# HEL-S-90n Nicotinate-nucleotide pyrophosphorylase [carboxylating], Homo sapiens

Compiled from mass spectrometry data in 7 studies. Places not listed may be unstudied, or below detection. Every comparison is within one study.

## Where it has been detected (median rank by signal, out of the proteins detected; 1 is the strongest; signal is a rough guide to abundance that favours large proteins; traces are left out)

* gingival fibroblasts (Homo sapiens with Human alphaherpesvirus 1) — #300 of 5200 (1 study)
* HMC3 cells — #790 of 8200 (1 study)
* liver microtissues — #490 of 1300 (1 study)
* T24 cells — #1300 of 5700 (1 study)
* HEL cells — #1500 of 5500 (1 study)
* coronary artery smooth muscle cells — #1400 of 3600 (2 studies, 810 to 2000)